## CELE_Y57A10A.23 (Thioredoxin domain-containing protein) in Caenorhabditis elegans [Q9NA78]

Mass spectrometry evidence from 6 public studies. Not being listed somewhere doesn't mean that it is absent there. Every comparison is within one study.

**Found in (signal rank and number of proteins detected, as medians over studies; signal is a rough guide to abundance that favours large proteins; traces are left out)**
larva — no. 380 of 3300 (1 study)
whole body — no. 670 of 5100 (3 studies, 360 to 980)
dauer larva — no. 630 of 3100 (1 study)
young adult — no. 1600 of 5400 (1 study)

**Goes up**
whole daf-2(e1370) mutant Caenorhabditis elegans larvae | L3 larvae (exiting dauer) vs dauer larvae | 2.2-fold (n=3)

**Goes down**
whole L1 larvae of Caenorhabditis elegans (wild type N2) | UV-B (60 mJ/cm2, 6 h) vs mock treatment | 2.1-fold (n=5)
whole L1 larvae of Caenorhabditis elegans lin-52(n771) mutants | UV-B (60 mJ/cm2, 6 h) vs mock treatment | 2-fold (n=5)
whole adult C. elegans worms | day 5 vs day 1 of adulthood, wild type | 3.6-fold (n=4)
whole adult C. elegans worms | day 15 vs day 1 of adulthood, wild type | 4.1-fold (n=4)
whole adult Caenorhabditis elegans worms fed E. coli HT115 | adult day 12 vs adult day 2, both control RNAi | 5-fold (n=5)
1-day-old adult Caenorhabditis elegans sek-1 mutant worms | cisplatin (300 ug/ml, 6 h) vs untreated, in sek-1 mutants | 2-fold (n=4)